Proteome change in a (p)ppGpp0 ΔymcA Bacillus subtilis double mutant from late exponential to transition phase

A Bacillus subtilis 168 strain that cannot make the alarmones (p)ppGpp and also lacks ymcA was grown in LB at 37 °C and sampled in late exponential phase and 100 minutes later in transition phase. YmcA is part of the Y-complex that targets RNase Y to RNAs, and (p)ppGpp drives the stringent response; both help limit ribosome levels as growth slows.

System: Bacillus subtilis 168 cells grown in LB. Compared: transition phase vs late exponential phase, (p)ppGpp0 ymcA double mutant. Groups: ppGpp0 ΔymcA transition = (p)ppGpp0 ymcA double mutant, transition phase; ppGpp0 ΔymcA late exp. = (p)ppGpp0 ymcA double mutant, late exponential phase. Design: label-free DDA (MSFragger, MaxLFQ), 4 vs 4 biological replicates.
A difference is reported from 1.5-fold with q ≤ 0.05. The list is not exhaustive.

Of 1005 proteins compared, 146 were higher and 10 lower in “ppGpp0 ΔymcA transition” than in “ppGpp0 ΔymcA late exp.”.

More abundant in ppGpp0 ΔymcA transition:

| gene | protein id | description | factor | q |
| --- | --- | --- | --- | --- |
| yfkM | P80876 | General stress protein 18 | 23-fold | 5e-08 |
| katE | P42234 | Catalase-2 | 23-fold | 1e-08 |
| katX | P94377 | Catalase X | 18-fold | 3e-08 |
| ydaG | P80238 | General stress protein 26 | 17-fold | 2e-07 |
| yxiE | P42297 | Universal stress protein YxiE | 14-fold | 6e-09 |
| yvyD | P28368 | Ribosome hibernation promotion factor | 13-fold | 3e-07 |
| ohrB | P80242 | Organic hydroperoxide resistance protein OhrB | 12-fold | 5e-08 |
| ctc | P14194 | General stress protein Ctc | 11-fold | 5e-08 |
| gapB | O34425 | Glyceraldehyde-3-phosphate dehydrogenase 2 | 8.4-fold | 1e-07 |
| rnr | O32231 | Ribonuclease R | 8.2-fold | 2e-07 |
| ydaP | P96591 | Putative thiamine pyrophosphate-containing protein YdaP | 8-fold | 3e-06 |
| rsbX | P17906 | Phosphoserine phosphatase RsbX | 7.4-fold | 4e-06 |
| gsiB | P26907 | Glucose starvation-inducible protein B | 6.9-fold | 5e-06 |
| yjbC | O31601 | Putative acetyltransferase YjbC | 6.9-fold | 5e-08 |
| bmrU | P39074 | Putative lipid kinase BmrU | 6.6-fold | 2e-06 |
| yqiS | P54530 | Probable phosphate butyryltransferase | 6.4-fold | 1e-08 |
| buk | P54532 | Probable butyrate kinase | 6.4-fold | 2e-06 |
| sigB | P06574 | RNA polymerase sigma-B factor | 6.1-fold | 1e-07 |
| licH | P46320 | Probable 6-phospho-beta-glucosidase | 5.3-fold | 3e-05 |
| galT | P39575 | Galactose-1-phosphate uridylyltransferase | 5.3-fold | 1e-06 |
| kbl | O31777 | 8-amino-7-oxononanoate synthase 1 | 5.2-fold | 7e-08 |
| iolW | O32223 | scyllo-inositol 2-dehydrogenase (NADP(+)) IolW | 4.6-fold | 2e-06 |
| bfmBC | P54533 | Dihydrolipoyl dehydrogenase | 4.4-fold | 5e-08 |
| etfA | P94551 | Electron transfer flavoprotein subunit alpha | 4.3-fold | 1e-06 |
| ald | Q08352 | Alanine dehydrogenase | 4.3-fold | 2e-06 |
| dps | P80879 | General stress protein 20U | 4.3-fold | 1e-07 |
| rsbW | P17904 | Serine-protein kinase RsbW | 4.3-fold | 3e-05 |
| glpX | Q03224 | Fructose-1,6-bisphosphatase class 2 | 4.1-fold | 5e-06 |
| uvrB | P37954 | UvrABC system protein B | 4.1-fold | 2e-06 |
| yqiT | P54531 | Leucine dehydrogenase | 4-fold | 6e-07 |
| mrgA | P37960 | Metalloregulation DNA-binding stress protein | 4-fold | 0.006 |
| mcsA | P37569 | Protein-arginine kinase activator protein | 3.9-fold | 6e-07 |
| fadB | P94549 | Probable enoyl-CoA hydratase | 3.9-fold | 6e-07 |
| bfmBB | P37942 | Lipoamide acyltransferase component of branched-chain alpha-keto acid dehydrogenase complex | 3.9-fold | 5e-08 |
| citB | P09339 | Aconitate hydratase A | 3.8-fold | 3e-07 |
| bfmBAB | P37941 | 2-oxoisovalerate dehydrogenase subunit beta | 3.7-fold | 3e-07 |
| bfmBAA | P37940 | 2-oxoisovalerate dehydrogenase subunit alpha | 3.7-fold | 8e-07 |
| uvrA | O34863 | UvrABC system protein A | 3.7-fold | 2e-07 |
| bdhA | O34788 | (R,R)-butanediol dehydrogenase | 3.7-fold | 2e-06 |
| mcsB | P37570 | Protein-arginine kinase | 3.6-fold | 2e-07 |
| sdhA | P08065 | Succinate dehydrogenase flavoprotein subunit | 3.4-fold | 5e-08 |
| rsbV | P17903 | Anti-sigma-B factor antagonist | 3.4-fold | 3e-07 |
| citZ | P39120 | Citrate synthase 2 | 3.4-fold | 2e-07 |
| rbsK | P36945 | Ribokinase | 3.3-fold | 2e-07 |
| ytxH | P40780 | Uncharacterized protein YtxH | 3.3-fold | 1e-05 |
| odhB | P16263 | Dihydrolipoyllysine-residue succinyltransferase component of 2-oxoglutarate dehydrogenase complex | 3.3-fold | 5e-08 |
| brxC | P39914 | Monothiol bacilliredoxin BrxC | 3.2-fold | 8e-05 |
| sdhB | P08066 | Succinate dehydrogenase iron-sulfur subunit | 3.1-fold | 2e-06 |
| rbsD | P36946 | D-ribose pyranase | 3.1-fold | 0.0002 |
| ytxG | P40779 | UPF0478 protein YtxG | 3-fold | 7e-06 |
| sucC | P80886 | Succinate--CoA ligase [ADP-forming] subunit beta | 3-fold | 3e-06 |
| rpmE2 | O34967 | Large ribosomal subunit protein bL31B | 3-fold | 2e-05 |
| rbsA | P36947 | Ribose import ATP-binding protein RbsA | 3-fold | 1e-07 |
| recA | P16971 | Protein RecA | 2.9-fold | 6e-07 |
| odhA | P23129 | 2-oxoglutarate dehydrogenase E1 component | 2.9-fold | 1e-07 |
| rbsB | P36949 | Ribose import binding protein RbsB | 2.9-fold | 2e-06 |
| groES | P28599 | Co-chaperonin GroES | 2.8-fold | 1e-05 |
| yhfE | O07603 | Putative aminopeptidase YhfE | 2.7-fold | 1e-06 |
| feuA | P40409 | Iron-uptake system-binding protein | 2.7-fold | 6e-06 |
| licB | P46318 | Lichenan-specific phosphotransferase enzyme IIB component | 2.7-fold | 0.0005 |
| degS | P13799 | Signal transduction histidine-protein kinase/phosphatase DegS | 2.7-fold | 1e-06 |
| wapA | Q07833 | tRNA nuclease WapA | 2.7-fold | 4e-05 |
| yjbM | O31611 | GTP pyrophosphokinase YjbM | 2.7-fold | 2e-05 |
| sucD | P80865 | Succinate--CoA ligase [ADP-forming] subunit alpha | 2.6-fold | 1e-06 |
| icd | P39126 | Isocitrate dehydrogenase [NADP] | 2.6-fold | 9e-06 |
| clpE | O31673 | ATP-dependent Clp protease ATP-binding subunit ClpE | 2.5-fold | 4e-05 |
| csbB | Q45539 | Putative glycosyltransferase CsbB | 2.5-fold | 0.003 |
| clpC | P37571 | Negative regulator of genetic competence ClpC/MecB | 2.5-fold | 3e-07 |
| gtaB | Q05852 | UTP--glucose-1-phosphate uridylyltransferase | 2.5-fold | 6e-06 |
| murAB | P19670 | UDP-N-acetylglucosamine 1-carboxyvinyltransferase 2 | 2.5-fold | 8e-07 |
| darB | O31698 | Cyclic di-AMP receptor B | 2.4-fold | 0.0005 |
| nadK2 | O34934 | NAD kinase 2 | 2.4-fold | 3e-05 |
| salA | P50863 | Iron-sulfur cluster carrier protein | 2.4-fold | 6e-06 |
| ykoM | O34949 | Uncharacterized HTH-type transcriptional regulator YkoM | 2.4-fold | 0.0004 |
| dctA | P96603 | C4-dicarboxylate transport protein | 2.4-fold | 0.0001 |
| yqhT | P54518 | Uncharacterized peptidase YqhT | 2.3-fold | 3e-05 |
| yvyI | P39841 | Putative mannose-6-phosphate isomerase YvyI | 2.3-fold | 8e-05 |
| rbsC | P36948 | Ribose import permease protein RbsC | 2.3-fold | 0.0005 |
| mfd | P37474 | Transcription-repair-coupling factor | 2.3-fold | 0.0001 |
| ndk | P31103 | Nucleoside diphosphate kinase | 2.2-fold | 9e-06 |
| yvdT | O07001 | Uncharacterized HTH-type transcriptional regulator YvdT | 2.2-fold | 1e-05 |
| pth | P37470 | Peptidyl-tRNA hydrolase | 2.1-fold | 1e-05 |
| yuaE | O32078 | Uncharacterized protein YuaE | 2.1-fold | 2e-05 |
| cssR | O32192 | Transcriptional regulatory protein CssR | 2.1-fold | 0.0009 |
| katA | P26901 | Vegetative catalase | 2.1-fold | 9e-05 |
| purE | P12044 | N5-carboxyaminoimidazole ribonucleotide mutase | 2.1-fold | 4e-05 |
| yhdN | P80874 | Aldo-keto reductase YhdN | 2-fold | 0.0007 |
| yhfK | O07609 | Uncharacterized sugar epimerase YhfK | 2-fold | 1e-05 |
| htrB | Q9R9I1 | Serine protease Do-like HtrB | 1.9-fold | 0.0003 |
| yhcX | P54608 | Probable hydrolase YhcX | 1.9-fold | 0.004 |
| mdh | P49814 | Malate dehydrogenase | 1.9-fold | 0.0002 |
| yacL | Q06754 | Uncharacterized PIN and TRAM-domain containing protein YacL | 1.9-fold | 0.002 |
| trxA | P14949 | Thioredoxin | 1.9-fold | 0.0003 |
| groEL | P28598 | Chaperonin GroEL | 1.9-fold | 9e-06 |
| yoeB | O34841 | Uncharacterized protein YoeB | 1.8-fold | 0.0004 |
| rocA | P39634 | 1-pyrroline-5-carboxylate dehydrogenase | 1.8-fold | 9e-05 |
| hfq | O31796 | RNA-binding protein Hfq | 1.8-fold | 0.002 |
| drm | P46353 | Phosphopentomutase | 1.8-fold | 7e-05 |
| phoH | P46343 | PhoH-like protein | 1.8-fold | 0.0003 |
| purC | P12046 | Phosphoribosylaminoimidazole-succinocarboxamide synthase | 1.8-fold | 0.007 |
| punA | P46354 | Purine nucleoside phosphorylase 1 | 1.7-fold | 7e-06 |
| yqhS | P54517 | 3-dehydroquinate dehydratase | 1.7-fold | 0.001 |
| ydbP | P96611 | Thioredoxin-like protein YdbP | 1.7-fold | 0.02 |
| grpE | P15874 | Protein GrpE | 1.7-fold | 0.02 |
| dhbB | P45743 | Isochorismatase | 1.7-fold | 0.05 |
| gcvPA | P54376 | Probable glycine dehydrogenase (decarboxylating) subunit 1 | 1.7-fold | 0.03 |
| zur | P54479 | Zinc-specific metallo-regulatory protein | 1.7-fold | 0.0009 |
| htpG | P46208 | Chaperone protein HtpG | 1.7-fold | 3e-05 |
| glvA | P54716 | Maltose-6'-phosphate glucosidase | 1.7-fold | 0.001 |
| suhB | Q45499 | Inositol-1-monophosphatase | 1.6-fold | 0.0002 |
| yhfI | O07607 | Probable metallo-hydrolase YhfI | 1.6-fold | 0.0003 |
| purH | P12048 | Bifunctional purine biosynthesis protein PurH | 1.6-fold | 0.002 |
| acpA | P80643 | Acyl carrier protein | 1.6-fold | 0.001 |
| ahpF | P42974 | NADH dehydrogenase | 1.6-fold | 0.001 |
| ylaL | O07636 | Uncharacterized protein YlaL | 1.6-fold | 0.003 |
| srfAD | Q08788 | Surfactin synthase thioesterase subunit | 1.6-fold | 0.02 |
| purL | P12042 | Phosphoribosylformylglycinamidine synthase subunit PurL | 1.6-fold | 0.002 |
| sodA | P54375 | Superoxide dismutase [Mn] | 1.6-fold | 0.002 |
| ycsA | P42958 | Probable tartrate dehydrogenase/decarboxylase | 1.6-fold | 0.0003 |
| purA | P29726 | Adenylosuccinate synthetase | 1.6-fold | 7e-05 |
| gcvT | P54378 | Aminomethyltransferase | 1.6-fold | 0.005 |
| yunD | O32133 | Uncharacterized metallophosphoesterase YunD | 1.6-fold | 0.03 |
| spoVS | P45693 | Stage V sporulation protein S | 1.6-fold | 0.008 |
| iolS | P46336 | Aldo-keto reductase IolS | 1.6-fold | 0.004 |
| cobB | O07595 | NAD-dependent protein deacetylase | 1.6-fold | 0.04 |
| pckA | P54418 | Phosphoenolpyruvate carboxykinase (ATP) | 1.6-fold | 0.003 |
| coaBC | O35033 | Coenzyme A biosynthesis bifunctional protein CoaBC | 1.5-fold | 0.001 |
| phoP | P13792 | Alkaline phosphatase synthesis transcriptional regulatory protein PhoP | 1.5-fold | 0.01 |
| rocG | P39633 | Catabolic NAD-specific glutamate dehydrogenase RocG | 1.5-fold | 0.009 |
| srfAA | P27206 | Surfactin synthase subunit 1 | 1.5-fold | 0.002 |
| fruA | P71012 | PTS system fructose-specific EIIABC component | 1.5-fold | 0.0009 |
| ysdC | P94521 | Putative aminopeptidase YsdC | 1.5-fold | 0.0001 |
| yvgN | O32210 | Glyoxal reductase | 1.5-fold | 0.006 |
| purD | P12039 | Phosphoribosylamine--glycine ligase | 1.5-fold | 0.008 |

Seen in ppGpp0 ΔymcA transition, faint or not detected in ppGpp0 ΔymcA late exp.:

| symbol | accession | protein | replicates detected |
| --- | --- | --- | --- |
| ydaD | P80873 | General stress protein 39 | 4/4 |
| ydbD | P80878 | Manganese catalase | 4/4 |
| yhdF | O07575 | Uncharacterized oxidoreductase YhdF | 4/4 |
| yflT | P80241 | General stress protein 17M | 4/4 |
| ydaE | P96578 | Probable D-lyxose ketol-isomerase | 4/4 |
| ykgA | O34497 | Uncharacterized protein YkgA | 4/4 |
| aroK | P37944 | Shikimate kinase | 4/4 |
| tdh | O31776 | L-threonine 3-dehydrogenase | 4/4 |
| fadA | O32177 | 3-ketoacyl-CoA thiolase | 4/4 |
| ykzI | O31719 | Uncharacterized protein YkzI | 4/4 |
| yxlJ | P94378 | Putative 3-methyladenine DNA glycosylase | 4/4 |
| ycdF | P80869 | Glucose 1-dehydrogenase 2 | 4/4 |

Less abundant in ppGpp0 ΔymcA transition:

| gene | accession | protein name | factor | q |
| --- | --- | --- | --- | --- |
| ywzC | O32280 | UPF0741 protein YwzC | 3.2-fold | 2e-06 |
| yusV | O32188 | Probable siderophore transport system ATP-binding protein YusV | 2-fold | 0.001 |
| tagT | Q7WY78 | Polyisoprenyl-teichoic acid--peptidoglycan teichoic acid transferase TagT | 1.9-fold | 0.0001 |
| yrkD | P54431 | Uncharacterized protein YrkD | 1.9-fold | 0.007 |
| miaB | O31778 | tRNA-2-methylthio-N(6)-dimethylallyladenosine synthase | 1.8-fold | 0.0002 |
| menG | P31113 | Demethylmenaquinone methyltransferase | 1.5-fold | 0.006 |
| ywpF | P94588 | Uncharacterized protein YwpF | 1.5-fold | 0.0003 |
| ylaI | O07633 | Uncharacterized protein YlaI | 1.5-fold | 0.0006 |
| rpsU | P21478 | Small ribosomal subunit protein bS21 | 1.5-fold | 0.004 |

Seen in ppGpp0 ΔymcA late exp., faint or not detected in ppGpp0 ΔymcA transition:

| gene | accession | protein name | replicates detected |
| --- | --- | --- | --- |
| lexA | P31080 | LexA repressor | 4/4 |

Most changes are increases, led by σB-dependent general stress proteins (YfkM, Ctc, YdaG, catalases KatE and KatX, OhrB) along with σB, RsbW and RsbX themselves. The SOS repressor LexA is not detected at transition phase, while the repair protein UvrB rises.